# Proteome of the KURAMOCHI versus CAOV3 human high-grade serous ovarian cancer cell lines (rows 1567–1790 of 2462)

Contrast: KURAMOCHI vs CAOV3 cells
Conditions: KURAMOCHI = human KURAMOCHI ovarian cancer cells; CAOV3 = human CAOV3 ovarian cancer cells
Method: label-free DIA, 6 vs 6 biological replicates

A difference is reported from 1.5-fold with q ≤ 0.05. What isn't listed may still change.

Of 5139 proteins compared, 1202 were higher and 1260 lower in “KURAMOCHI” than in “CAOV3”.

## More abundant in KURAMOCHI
{"gene": "DFFA", "description": "DNA fragmentation factor subunit alpha", "factor": "2-fold"}
{"gene": "PDLIM4", "description": "PDZ and LIM domain protein 4", "factor": "2-fold"}
{"gene": "NUDT4", "description": "Diphosphoinositol polyphosphate phosphohydrolase 2", "factor": "2-fold"}
{"gene": "PTPA", "description": "Serine/threonine-protein phosphatase 2A activator", "factor": "2-fold"}
{"gene": "METTL1", "description": "tRNA (guanine-N(7)-)-methyltransferase", "factor": "2-fold"}
{"gene": "PFN2", "description": "Profilin-2", "factor": "2-fold"}
{"gene": "SLC25A20", "description": "Mitochondrial carnitine/acylcarnitine carrier protein", "factor": "2-fold"}
{"gene": "TOR1AIP2", "description": "Torsin-1A-interacting protein 2", "factor": "2-fold"}
{"gene": "UCHL5", "description": "Ubiquitin carboxyl-terminal hydrolase isozyme L5", "factor": "2-fold"}
{"gene": "ZNF326", "description": "DBIRD complex subunit ZNF326", "factor": "2-fold"}
{"gene": "PIGT", "description": "GPI-anchor transamidase component PIGT", "factor": "2-fold"}
{"gene": "NFKBIB", "description": "NF-kappa-B inhibitor beta", "factor": "2-fold"}
{"gene": "ZC3HAV1L", "description": "Zinc finger CCCH-type antiviral protein 1-like", "factor": "2-fold"}
{"gene": "YBX2", "description": "Y-box-binding protein 2", "factor": "1.9-fold"}
{"gene": "IST1", "description": "IST1 homolog", "factor": "1.9-fold"}
{"gene": "APOL2", "description": "Apolipoprotein L2", "factor": "1.9-fold"}
{"gene": "PPP3R1", "description": "Calcineurin subunit B type 1", "factor": "1.9-fold"}
{"gene": "CLPP", "description": "ATP-dependent Clp protease proteolytic subunit, mitochondrial", "factor": "1.9-fold"}
{"gene": "NUB1", "description": "NEDD8 ultimate buster 1", "factor": "1.9-fold"}
{"gene": "AAMDC", "description": "Mth938 domain-containing protein", "factor": "1.9-fold"}
{"gene": "C8orf82", "description": "UPF0598 protein C8orf82", "factor": "1.9-fold"}
{"gene": "HGH1", "description": "Protein HGH1 homolog", "factor": "1.9-fold"}
{"gene": "LHPP", "description": "Phospholysine phosphohistidine inorganic pyrophosphate phosphatase", "factor": "1.9-fold"}
{"gene": "HSD17B8", "description": "(3R)-3-hydroxyacyl-CoA dehydrogenase", "factor": "1.9-fold"}
{"gene": "YAP1", "description": "Transcriptional coactivator YAP1", "factor": "1.9-fold"}
{"gene": "TOMM40", "description": "Mitochondrial import receptor subunit TOM40 homolog", "factor": "1.9-fold"}
{"gene": "RRM2B", "description": "Ribonucleoside-diphosphate reductase subunit M2 B", "factor": "1.9-fold"}
{"gene": "SLC27A3", "description": "Long-chain fatty acid transport protein 3", "factor": "1.9-fold"}
{"gene": "PPP3CB/PPP3CA", "description": "Serine/threonine-protein phosphatase 2B catalytic subunit beta isoform", "factor": "1.9-fold"}
{"gene": "SUCLA2", "description": "Succinate--CoA ligase [ADP-forming] subunit beta, mitochondrial", "factor": "1.9-fold"}
{"gene": "LYPLA1", "description": "Acyl-protein thioesterase 1", "factor": "1.9-fold"}
{"gene": "ARMC9", "description": "LisH domain-containing protein ARMC9", "factor": "1.9-fold"}
{"gene": "UBE2I", "description": "SUMO-conjugating enzyme UBC9", "factor": "1.9-fold"}
{"gene": "PLEC", "description": "Plectin", "factor": "1.9-fold"}
{"gene": "GPD2", "description": "Glycerol-3-phosphate dehydrogenase, mitochondrial", "factor": "1.9-fold"}
{"gene": "PPP1R8", "description": "Nuclear inhibitor of protein phosphatase 1", "factor": "1.9-fold"}
{"gene": "GRAMD1A", "description": "Protein Aster-A", "factor": "1.9-fold"}
{"gene": "DNAJC13", "description": "DnaJ homolog subfamily C member 13", "factor": "1.9-fold"}
{"gene": "VTA1", "description": "Vacuolar protein sorting-associated protein VTA1 homolog", "factor": "1.9-fold"}
{"gene": "UBE2E2", "description": "Ubiquitin-conjugating enzyme E2 E2", "factor": "1.9-fold"}
{"gene": "TMEM120A", "description": "Transmembrane protein 120A", "factor": "1.9-fold"}
{"gene": "SSR1", "description": "Translocon-associated protein subunit alpha", "factor": "1.9-fold"}
{"gene": "KCT2", "description": "Keratinocyte-associated transmembrane protein 2", "factor": "1.9-fold"}
{"gene": "HMBS", "description": "Porphobilinogen deaminase", "factor": "1.9-fold"}
{"gene": "SPAST", "description": "Spastin", "factor": "1.9-fold"}
{"gene": "LRSAM1", "description": "E3 ubiquitin-protein ligase LRSAM1", "factor": "1.9-fold"}
{"gene": "RIGI", "description": "Antiviral innate immune response receptor RIG-I", "factor": "1.9-fold"}
{"gene": "GTF2H2/GTF2H2C", "description": "General transcription factor IIH subunit 2", "factor": "1.9-fold"}
{"gene": "SNX3", "description": "Sorting nexin-3", "factor": "1.9-fold"}
{"gene": "CAP2", "description": "Adenylyl cyclase-associated protein 2", "factor": "1.9-fold"}
{"gene": "PSRC1", "description": "Proline/serine-rich coiled-coil protein 1", "factor": "1.9-fold"}
{"gene": "ARID1A", "description": "AT-rich interactive domain-containing protein 1A", "factor": "1.9-fold"}
{"gene": "HBS1L", "description": "HBS1-like protein", "factor": "1.9-fold"}
{"gene": "RPL9", "description": "Large ribosomal subunit protein uL6", "factor": "1.9-fold"}
{"gene": "EXTL2", "description": "Exostosin-like 2", "factor": "1.9-fold"}
{"gene": "NECAP2", "description": "Adaptin ear-binding coat-associated protein 2", "factor": "1.9-fold"}
{"gene": "SLC25A24", "description": "Mitochondrial adenyl nucleotide antiporter SLC25A24", "factor": "1.9-fold"}
{"gene": "SLC25A3", "description": "Solute carrier family 25 member 3", "factor": "1.9-fold"}
{"gene": "PSMB5", "description": "Proteasome subunit beta type-5", "factor": "1.9-fold"}
{"gene": "ZZEF1", "description": "Zinc finger ZZ-type and EF-hand domain-containing protein 1", "factor": "1.9-fold"}
{"gene": "METAP1", "description": "Methionine aminopeptidase 1", "factor": "1.9-fold"}
{"gene": "FRA10AC1", "description": "Protein FRA10AC1", "factor": "1.9-fold"}
{"gene": "ZPR1", "description": "Zinc finger protein ZPR1", "factor": "1.9-fold"}
{"gene": "IRF2BP2", "description": "Interferon regulatory factor 2-binding protein 2", "factor": "1.9-fold"}
{"gene": "NUDT3", "description": "Diphosphoinositol polyphosphate phosphohydrolase 1", "factor": "1.9-fold"}
{"gene": "NHSL3", "description": "NHS-like protein 3", "factor": "1.9-fold"}
{"gene": "LYPLA2", "description": "Acyl-protein thioesterase 2", "factor": "1.9-fold"}
{"gene": "TBC1D9B", "description": "TBC1 domain family member 9B", "factor": "1.9-fold"}
{"gene": "MYO18A", "description": "Unconventional myosin-XVIIIa", "factor": "1.9-fold"}
{"gene": "MRPS35", "description": "Small ribosomal subunit protein mS35", "factor": "1.9-fold"}
{"gene": "QRSL1", "description": "Glutamyl-tRNA(Gln) amidotransferase subunit A, mitochondrial", "factor": "1.9-fold"}
{"gene": "ACSF3", "description": "Malonate--CoA ligase ACSF3, mitochondrial", "factor": "1.9-fold"}
{"gene": "PEX14", "description": "Peroxisomal membrane protein PEX14", "factor": "1.9-fold"}
{"gene": "MTHFD1L", "description": "Monofunctional C1-tetrahydrofolate synthase, mitochondrial", "factor": "1.9-fold"}
{"gene": "CKAP5", "description": "Cytoskeleton-associated protein 5", "factor": "1.9-fold"}
{"gene": "PMPCA", "description": "Mitochondrial-processing peptidase subunit alpha", "factor": "1.9-fold"}
{"gene": "TMOD1", "description": "Tropomodulin-1", "factor": "1.9-fold"}
{"gene": "RPRD1B", "description": "Regulation of nuclear pre-mRNA domain-containing protein 1B", "factor": "1.9-fold"}
{"gene": "CXADR", "description": "Coxsackievirus and adenovirus receptor", "factor": "1.9-fold"}
{"gene": "ZC3HC1", "description": "Zinc finger C3HC-type protein 1", "factor": "1.9-fold"}
{"gene": "CHAF1A", "description": "Chromatin assembly factor 1 subunit A", "factor": "1.9-fold"}
{"gene": "ZFC3H1", "description": "Zinc finger C3H1 domain-containing protein", "factor": "1.9-fold"}
{"gene": "RPA3", "description": "Replication protein A 14 kDa subunit", "factor": "1.8-fold"}
{"gene": "MBIP", "description": "MAP3K12-binding inhibitory protein 1", "factor": "1.8-fold"}
{"gene": "RPA1", "description": "Replication protein A 70 kDa DNA-binding subunit", "factor": "1.8-fold"}
{"gene": "SSB", "description": "Lupus La protein", "factor": "1.8-fold"}
{"gene": "SH3BGRL3", "description": "SH3 domain-binding glutamic acid-rich-like protein 3", "factor": "1.8-fold"}
{"gene": "CRK", "description": "Adapter molecule crk", "factor": "1.8-fold"}
{"gene": "COL12A1", "description": "Collagen alpha-1(XII) chain", "factor": "1.8-fold"}
{"gene": "RBMS1", "description": "RNA-binding motif, single-stranded-interacting protein 1", "factor": "1.8-fold"}
{"gene": "MAD2L1", "description": "Mitotic spindle assembly checkpoint protein MAD2A", "factor": "1.8-fold"}
{"gene": "BCL2L1", "description": "Bcl-2-like protein 1", "factor": "1.8-fold"}
{"gene": "PIGU", "description": "GPI-anchor transamidase component PIGU", "factor": "1.8-fold"}
{"gene": "OTUD6B", "description": "Deubiquitinase OTUD6B", "factor": "1.8-fold"}
{"gene": "CAPZB", "description": "F-actin-capping protein subunit beta", "factor": "1.8-fold"}
{"gene": "CUL5", "description": "Cullin-5", "factor": "1.8-fold"}
{"gene": "RICTOR", "description": "Rapamycin-insensitive companion of mTOR", "factor": "1.8-fold"}
{"gene": "CRAT", "description": "Carnitine O-acetyltransferase", "factor": "1.8-fold"}
{"gene": "NIPSNAP3A", "description": "Protein NipSnap homolog 3A", "factor": "1.8-fold"}
{"gene": "GGPS1", "description": "Geranylgeranyl pyrophosphate synthase", "factor": "1.8-fold"}
{"gene": "RMDN1", "description": "Regulator of microtubule dynamics protein 1", "factor": "1.8-fold"}
{"gene": "PSMG4", "description": "Proteasome assembly chaperone 4", "factor": "1.8-fold"}
{"gene": "SEC16A", "description": "Protein transport protein Sec16A", "factor": "1.8-fold"}
{"gene": "UQCRQ", "description": "Cytochrome b-c1 complex subunit 8", "factor": "1.8-fold"}
{"gene": "GTF2F2", "description": "General transcription factor IIF subunit 2", "factor": "1.8-fold"}
{"gene": "MIDEAS", "description": "Mitotic deacetylase-associated SANT domain protein", "factor": "1.8-fold"}
{"gene": "EPB41L5", "description": "Band 4.1-like protein 5", "factor": "1.8-fold"}
{"gene": "GPX4", "description": "Phospholipid hydroperoxide glutathione peroxidase GPX4", "factor": "1.8-fold"}
{"gene": "ELP2", "description": "Elongator complex protein 2", "factor": "1.8-fold"}
{"gene": "COG7", "description": "Conserved oligomeric Golgi complex subunit 7", "factor": "1.8-fold"}
{"gene": "MTDH", "description": "Protein LYRIC", "factor": "1.8-fold"}
{"gene": "SCFD1", "description": "Sec1 family domain-containing protein 1", "factor": "1.8-fold"}

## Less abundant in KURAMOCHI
{"gene": "SNIP1", "protein_name": "Smad nuclear-interacting protein 1", "factor": "2-fold"}
{"gene": "DPY19L1", "protein_name": "Protein C-mannosyl-transferase DPY19L1", "factor": "2-fold"}
{"gene": "ADK", "protein_name": "Adenosine kinase", "factor": "2-fold"}
{"gene": "SLBP", "protein_name": "Histone RNA hairpin-binding protein", "factor": "2-fold"}
{"gene": "MRPL46", "protein_name": "Large ribosomal subunit protein mL46", "factor": "2-fold"}
{"gene": "DBNL", "protein_name": "Drebrin-like protein", "factor": "2-fold"}
{"gene": "DIMT1", "protein_name": "Dimethyladenosine transferase", "factor": "2-fold"}
{"gene": "ARL2", "protein_name": "ADP-ribosylation factor-like protein 2", "factor": "2-fold"}
{"gene": "TBCD", "protein_name": "Tubulin-specific chaperone D", "factor": "2-fold"}
{"gene": "MCM5", "protein_name": "DNA replication licensing factor MCM5", "factor": "2-fold"}
{"gene": "TSPAN6", "protein_name": "Tetraspanin-6", "factor": "2-fold"}
{"gene": "TRUB1", "protein_name": "Pseudouridylate synthase TRUB1", "factor": "2-fold"}
{"gene": "COX15", "protein_name": "Heme A synthase COX15", "factor": "2-fold"}
{"gene": "VPS37A", "protein_name": "Vacuolar protein sorting-associated protein 37A", "factor": "2-fold"}
{"gene": "DNAJB1", "protein_name": "DnaJ homolog subfamily B member 1", "factor": "2-fold"}
{"gene": "TBC1D23", "protein_name": "TBC1 domain family member 23", "factor": "2-fold"}
{"gene": "TM9SF3", "protein_name": "Transmembrane 9 superfamily member 3", "factor": "2-fold"}
{"gene": "PYGM", "protein_name": "Glycogen phosphorylase, muscle form", "factor": "2-fold"}
{"gene": "MAN1A2", "protein_name": "Mannosyl-oligosaccharide 1,2-alpha-mannosidase IB", "factor": "2-fold"}
{"gene": "LDLR", "protein_name": "Low-density lipoprotein receptor", "factor": "2-fold"}
{"gene": "C12orf57", "protein_name": "Protein C10", "factor": "2-fold"}
{"gene": "ATAD1", "protein_name": "Outer mitochondrial transmembrane helix translocase", "factor": "2-fold"}
{"gene": "ATP6V1B1/ATP6V1B2", "protein_name": "V-type proton ATPase subunit B, kidney isoform", "factor": "2-fold"}
{"gene": "RAB8A", "protein_name": "Ras-related protein Rab-8A", "factor": "2-fold"}
{"gene": "ECPAS", "protein_name": "Proteasome adapter and scaffold protein ECM29", "factor": "2-fold"}
{"gene": "POLR1F", "protein_name": "DNA-directed RNA polymerase I subunit RPA43", "factor": "2-fold"}
{"gene": "QNG1", "protein_name": "Queuosine 5'-phosphate N-glycosylase/hydrolase", "factor": "2-fold"}
{"gene": "XRN2", "protein_name": "5'-3' exoribonuclease 2", "factor": "2-fold"}
{"gene": "THOC2", "protein_name": "THO complex subunit 2", "factor": "2-fold"}
{"gene": "SNX1", "protein_name": "Sorting nexin-1", "factor": "2-fold"}
{"gene": "TTC5", "protein_name": "Tetratricopeptide repeat protein 5", "factor": "1.9-fold"}
{"gene": "METAP2", "protein_name": "Methionine aminopeptidase 2", "factor": "1.9-fold"}
{"gene": "SRSF9", "protein_name": "Serine/arginine-rich splicing factor 9", "factor": "1.9-fold"}
{"gene": "EIF2B1", "protein_name": "Translation initiation factor eIF2B subunit alpha", "factor": "1.9-fold"}
{"gene": "NDUFS4", "protein_name": "NADH dehydrogenase [ubiquinone] iron-sulfur protein 4, mitochondrial", "factor": "1.9-fold"}
{"gene": "L1RE1", "protein_name": "LINE-1 retrotransposable element ORF1 protein", "factor": "1.9-fold"}
{"gene": "PNO1", "protein_name": "RNA-binding protein PNO1", "factor": "1.9-fold"}
{"gene": "NRCAM", "protein_name": "Neuronal cell adhesion molecule", "factor": "1.9-fold"}
{"gene": "ATE1", "protein_name": "Arginyl-tRNA--protein transferase 1", "factor": "1.9-fold"}
{"gene": "UBXN4", "protein_name": "UBX domain-containing protein 4", "factor": "1.9-fold"}
{"gene": "ERP29", "protein_name": "Endoplasmic reticulum resident protein 29", "factor": "1.9-fold"}
{"gene": "PTPRJ", "protein_name": "Receptor-type tyrosine-protein phosphatase eta", "factor": "1.9-fold"}
{"gene": "UBR1", "protein_name": "E3 ubiquitin-protein ligase UBR1", "factor": "1.9-fold"}
{"gene": "PDIA6", "protein_name": "Protein disulfide-isomerase A6", "factor": "1.9-fold"}
{"gene": "ERO1A", "protein_name": "ERO1-like protein alpha", "factor": "1.9-fold"}
{"gene": "THOC5", "protein_name": "THO complex subunit 5", "factor": "1.9-fold"}
{"gene": "TMX4", "protein_name": "Thioredoxin-related transmembrane protein 4", "factor": "1.9-fold"}
{"gene": "CHMP4C", "protein_name": "Charged multivesicular body protein 4c", "factor": "1.9-fold"}
{"gene": "NMT1", "protein_name": "Glycylpeptide N-tetradecanoyltransferase 1", "factor": "1.9-fold"}
{"gene": "PAM16", "protein_name": "Mitochondrial import inner membrane translocase subunit TIM16", "factor": "1.9-fold"}
{"gene": "PKN1", "protein_name": "Serine/threonine-protein kinase N1", "factor": "1.9-fold"}
{"gene": "ERG28", "protein_name": "Ergosterol biosynthetic protein 28 homolog", "factor": "1.9-fold"}
{"gene": "CTSZ", "protein_name": "Cathepsin Z", "factor": "1.9-fold"}
{"gene": "POLR2H", "protein_name": "DNA-directed RNA polymerases I, II, and III subunit RPABC3", "factor": "1.9-fold"}
{"gene": "CIAO2B", "protein_name": "Cytosolic iron-sulfur assembly component 2B", "factor": "1.9-fold"}
{"gene": "GHITM", "protein_name": "Growth hormone-inducible transmembrane protein", "factor": "1.9-fold"}
{"gene": "PTPN2", "protein_name": "Tyrosine-protein phosphatase non-receptor type 2", "factor": "1.9-fold"}
{"gene": "RTF1", "protein_name": "RNA polymerase-associated protein RTF1 homolog", "factor": "1.9-fold"}
{"gene": "HAX1", "protein_name": "HCLS1-associated protein X-1", "factor": "1.9-fold"}
{"gene": "NDUFB4", "protein_name": "NADH dehydrogenase [ubiquinone] 1 beta subcomplex subunit 4", "factor": "1.9-fold"}
{"gene": "ACBD5", "protein_name": "Acyl-CoA-binding domain-containing protein 5", "factor": "1.9-fold"}
{"gene": "SACS", "protein_name": "Sacsin", "factor": "1.9-fold"}
{"gene": "NSA2", "protein_name": "Ribosome biogenesis protein NSA2 homolog", "factor": "1.9-fold"}
{"gene": "SLU7", "protein_name": "Pre-mRNA-splicing factor SLU7", "factor": "1.9-fold"}
{"gene": "DNM1", "protein_name": "Dynamin-1", "factor": "1.9-fold"}
{"gene": "HNRNPF", "protein_name": "Heterogeneous nuclear ribonucleoprotein F", "factor": "1.9-fold"}
{"gene": "PRKAG2", "protein_name": "5'-AMP-activated protein kinase subunit gamma-2", "factor": "1.9-fold"}
{"gene": "KEAP1", "protein_name": "Kelch-like ECH-associated protein 1", "factor": "1.9-fold"}
{"gene": "RCL1", "protein_name": "RNA 3'-terminal phosphate cyclase-like protein", "factor": "1.9-fold"}
{"gene": "FUNDC2", "protein_name": "FUN14 domain-containing protein 2", "factor": "1.9-fold"}
{"gene": "PLS1", "protein_name": "Plastin-1", "factor": "1.9-fold"}
{"gene": "ST13P5", "protein_name": "Putative protein FAM10A5", "factor": "1.9-fold"}
{"gene": "UBXN7", "protein_name": "UBX domain-containing protein 7", "factor": "1.9-fold"}
{"gene": "TACC3", "protein_name": "Transforming acidic coiled-coil-containing protein 3", "factor": "1.9-fold"}
{"gene": "OAT", "protein_name": "Ornithine aminotransferase, mitochondrial", "factor": "1.9-fold"}
{"gene": "DCAF16", "protein_name": "DDB1- and CUL4-associated factor 16", "factor": "1.9-fold"}
{"gene": "ZBTB21", "protein_name": "Zinc finger and BTB domain-containing protein 21", "factor": "1.9-fold"}
{"gene": "DHX16", "protein_name": "Pre-mRNA-splicing factor ATP-dependent RNA helicase DHX16", "factor": "1.9-fold"}
{"gene": "NOLC1", "protein_name": "Nucleolar and coiled-body phosphoprotein 1", "factor": "1.9-fold"}
{"gene": "BET1", "protein_name": "BET1 homolog", "factor": "1.9-fold"}
{"gene": "GPX8", "protein_name": "Probable glutathione peroxidase 8", "factor": "1.9-fold"}
{"gene": "SERPINB1", "protein_name": "Leukocyte elastase inhibitor", "factor": "1.9-fold"}
{"gene": "IMPACT", "protein_name": "Protein IMPACT", "factor": "1.9-fold"}
{"gene": "SCRN1", "protein_name": "Secernin-1", "factor": "1.9-fold"}
{"gene": "YWHAH", "protein_name": "14-3-3 protein eta", "factor": "1.9-fold"}
{"gene": "DCK", "protein_name": "Deoxycytidine kinase", "factor": "1.9-fold"}
{"gene": "PPL", "protein_name": "Periplakin", "factor": "1.9-fold"}
{"gene": "MMTAG2", "protein_name": "Multiple myeloma tumor-associated protein 2", "factor": "1.9-fold"}
{"gene": "IDH3G", "protein_name": "Isocitrate dehydrogenase [NAD] subunit gamma, mitochondrial", "factor": "1.9-fold"}
{"gene": "EPHB3/EPHB4", "protein_name": "Ephrin type-B receptor 3", "factor": "1.9-fold"}
{"gene": "CCDC6", "protein_name": "Coiled-coil domain-containing protein 6", "factor": "1.9-fold"}
{"gene": "VPS26A", "protein_name": "Vacuolar protein sorting-associated protein 26A", "factor": "1.9-fold"}
{"gene": "DHX29", "protein_name": "ATP-dependent RNA helicase DHX29", "factor": "1.9-fold"}
{"gene": "NME3", "protein_name": "Nucleoside diphosphate kinase 3", "factor": "1.9-fold"}
{"gene": "EIF1", "protein_name": "Eukaryotic translation initiation factor 1", "factor": "1.9-fold"}
{"gene": "RTN4", "protein_name": "Reticulon-4", "factor": "1.9-fold"}
{"gene": "RFC4", "protein_name": "Replication factor C subunit 4", "factor": "1.9-fold"}
{"gene": "NPEPPS", "protein_name": "Puromycin-sensitive aminopeptidase", "factor": "1.9-fold"}
{"gene": "STX4", "protein_name": "Syntaxin-4", "factor": "1.9-fold"}
{"gene": "EMC7", "protein_name": "Endoplasmic reticulum membrane protein complex subunit 7", "factor": "1.9-fold"}
{"gene": "UGDH", "protein_name": "UDP-glucose 6-dehydrogenase", "factor": "1.9-fold"}
{"gene": "PRPF38B", "protein_name": "Pre-mRNA-splicing factor 38B", "factor": "1.9-fold"}
{"gene": "IDH3B", "protein_name": "Isocitrate dehydrogenase [NAD] subunit beta, mitochondrial", "factor": "1.9-fold"}
{"gene": "POR", "protein_name": "NADPH--cytochrome P450 reductase", "factor": "1.9-fold"}
{"gene": "TCF12", "protein_name": "Transcription factor 12", "factor": "1.9-fold"}
{"gene": "OBSL1", "protein_name": "Obscurin-like protein 1", "factor": "1.9-fold"}
{"gene": "XPOT", "protein_name": "Exportin-T", "factor": "1.9-fold"}
{"gene": "SLC33A1", "protein_name": "Acetyl-coenzyme A transporter 1", "factor": "1.8-fold"}
{"gene": "MFSD1", "protein_name": "Lysosomal dipeptide transporter MFSD1", "factor": "1.8-fold"}
{"gene": "CTSD", "protein_name": "Cathepsin D", "factor": "1.8-fold"}
{"gene": "NOL10", "protein_name": "Nucleolar protein 10", "factor": "1.8-fold"}
{"gene": "IMP3", "protein_name": "U3 small nucleolar ribonucleoprotein protein IMP3", "factor": "1.8-fold"}